At4g34450 – Coatomer subunit gamma, Arabidopsis thaliana

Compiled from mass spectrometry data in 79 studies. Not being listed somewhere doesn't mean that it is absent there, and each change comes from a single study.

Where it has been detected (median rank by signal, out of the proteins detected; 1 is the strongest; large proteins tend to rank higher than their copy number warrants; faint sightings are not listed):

- leaf epidermis (Arabidopsis thaliana with Fusarium graminearum)  no. 150 of 3600 (1 study)
- cell suspension culture  no. 170 of 4800 (1 study)
- leaf epidermis  no. 150 of 3700 (1 study)
- mature pollen  no. 270 of 3700 (1 study)
- root  no. 370 of 4800 (7 studies, 96 to 550)
- whole plant  no. 360 of 4600 (5 studies, 230 to 2700)
- cultured cells  no. 350 of 3500 (3 studies, 260 to 570)
- shoot  no. 410 of 4400 (5 studies, 210 to 810)
- seedling  no. 440 of 4000 (19 studies, middle half 360 to 650)
- seed  no. 660 of 4600 (2 studies, 550 to 780)
- dry seed  no. 540 of 2800 (1 study)
- seedling (Arabidopsis thaliana with Actinacidiphila bryophytorum)  no. 540 of 2400 (1 study)
- seedling (Arabidopsis thaliana with Actinacidiphila cocklensis)  no. 550 of 2400 (1 study)
- leaf  no. 570 of 2500 (15 studies, middle half 370 to 870)
- leaf trichomes  no. 380 of 940 (1 study)
- rosette  no. 670 of 2500 (5 studies, 450 to 720)

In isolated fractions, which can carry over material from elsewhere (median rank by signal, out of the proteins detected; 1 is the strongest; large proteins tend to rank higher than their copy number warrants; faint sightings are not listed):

- inflorescence, nuclei-enriched extract  no. 120 of 3200 (1 study)
- cultured cells, clathrin-coated vesicles  no. 180 of 3400 (1 study)
- cotyledon, soluble fraction  no. 170 of 1800 (1 study)
- cell suspension culture, soluble fraction  no. 330 of 6000 (1 study)
- seed, polysomes  no. 370 of 5300 (1 study)
- seed, monosomes  no. 420 of 6300 (1 study)
- leaf, Golgi apparatus  no. 150 of 730 (1 study)
- leaf nuclei, nuclear extract  no. 230 of 1600 (1 study)
- pollen, mitochondria  no. 180 of 880 (1 study)
- hypocotyl, membranes  no. 220 of 910 (1 study)
- chloroplasts  no. 480 of 3700 (1 study)
- leaf, membranes  no. 490 of 2600 (1 study)
- leaf, thylakoid membranes  no. 570 of 2000 (1 study)
- root, plasma membrane  no. 920 of 4800 (1 study)

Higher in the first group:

- iron deficiency vs control [rosette leaves of hydroponically grown Arabidopsis thaliana Col-0 plants]: 1.6× (n=4)
- simultaneous copper and iron deficiency vs control [rosette leaves of hydroponically grown Arabidopsis thaliana Col-0 plants]: 1.7× (n=4)
- pNHP1 line vs wild type [leaves of 28-day-old Arabidopsis thaliana plants]: 1.9× (n=3)
- pNHP2 line vs wild type [leaves of 28-day-old Arabidopsis thaliana plants]: 1.9× (n=3)

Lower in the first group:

- 72 h vs 48 h after imbibition [seeds of Arabidopsis thaliana Col-0]: 5.3× (n=3)
- Cvi-0 vs Col-0, imbibed seeds, polysomal fraction [seeds of Arabidopsis thaliana accession Cvi-0 vs seeds of Arabidopsis thaliana accession Col-0]: 2.8× (n=3)
- 48 h white light vs 0 h (etiolated) [whole seedlings of Arabidopsis thaliana Col-0 grown 3 days in the dark]: 1.5× (n=3)
- 72 h white light vs 0 h (etiolated) [whole seedlings of Arabidopsis thaliana Col-0 grown 3 days in the dark]: 1.7× (n=3)
- 96 h white light vs 0 h (etiolated) [whole seedlings of Arabidopsis thaliana Col-0 grown 3 days in the dark]: 1.7× (n=3)

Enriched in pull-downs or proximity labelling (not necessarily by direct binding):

- AP-3β-GFP pull-down vs GFP alone [anti-GFP pull-downs from 7-day-old Arabidopsis thaliana seedlings expressing AP-3β-GFP vs anti-GFP pull-downs from 7-day-old Arabidopsis thaliana seedlings expressing GFP]: quantified only in AP-3β-GFP (n=2)
- PNET1-TurboID pull-down vs wild type [streptavidin pull-downs of biotinylated proteins from 4-day-old Arabidopsis thaliana seedlings]: 2.3× (n=2)
- SWP73B-YFP pull-down vs YFP-only control [anti-GFP pull-downs from three-week-old Arabidopsis thaliana plants]: 3.1× (n=6)
- SWP73A-YFP pull-down vs YFP-only control [anti-GFP pull-downs from three-week-old Arabidopsis thaliana plants]: 2.8× (n=6)
- SWI3D-YFP pull-down vs YFP-only control [anti-GFP pull-downs from three-week-old Arabidopsis thaliana plants]: 2.4× (n=3)
- AtMC3-GFP pull-down vs wild-type (no GFP) pull-down, both well-watered [anti-GFP pull-downs from 3-week-old Arabidopsis thaliana plants]: 20× (n=4)

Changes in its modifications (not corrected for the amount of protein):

- K118 ubiquitination (K-ε-GG) (Q0WW26): dexamethasone (10 µM, 6 h, VND7 induction) vs mock, in VND7-VP16-GR line [10-day-old Arabidopsis thaliana seedlings]: 4.3× higher (n=4)
- K318 ubiquitination (K-ε-GG) (Q0WW26): dexamethasone (10 µM, 6 h, VND7 induction) vs mock, in VND7-VP16-GR line [10-day-old Arabidopsis thaliana seedlings]: 1.9× higher (n=4)
- K7 ubiquitination (K-ε-GG) (Q0WW26): dexamethasone (10 µM, 6 h, VND7 induction) vs mock, in VND7-VP16-GR line [10-day-old Arabidopsis thaliana seedlings]: 1.9× higher (n=4)
- K82 ubiquitination (K-ε-GG) (Q0WW26): dexamethasone (10 µM, 6 h, VND7 induction) vs mock, in VND7-VP16-GR line [10-day-old Arabidopsis thaliana seedlings]: quantified only in VND7 DEX (n=4)